**Oligouridylate-binding protein 1B (UBP1B), Arabidopsis thaliana**

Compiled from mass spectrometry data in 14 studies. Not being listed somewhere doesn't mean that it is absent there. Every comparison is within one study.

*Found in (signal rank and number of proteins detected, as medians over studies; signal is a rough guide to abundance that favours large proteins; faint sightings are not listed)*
shoot [no. 1300 of 6000 (3 studies, 820 to 1600)]
root [no. 2100 of 5700 (4 studies, 550 to 5600)]
seedling [no. 2600 of 5400 (6 studies, 1000 to 3800)]
seed [no. 3600 of 7800 (1 study)]
whole plant [no. 6800 of 10000 (1 study)]

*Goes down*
Arabidopsis thaliana plants; carbon starvation vs control with carbon, in atg5 knockout: 1.9× (n=4)

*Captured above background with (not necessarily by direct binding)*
pull-downs with beads from nucleoplasmic protein extract of Arabidopsis thaliana; AtGRP7 RNA-bait pull-down vs empty beads: 5.6× (n=4)
AtGRP7 RNA-bait pull-downs from nuclear protein extract of Arabidopsis thaliana seedlings vs empty-bead pull-downs from nuclear protein extract of Arabidopsis thaliana seedlings; AtGRP7 RNA bait pull-down vs empty beads: quantified only in AtGRP7 RNA bait (n=4)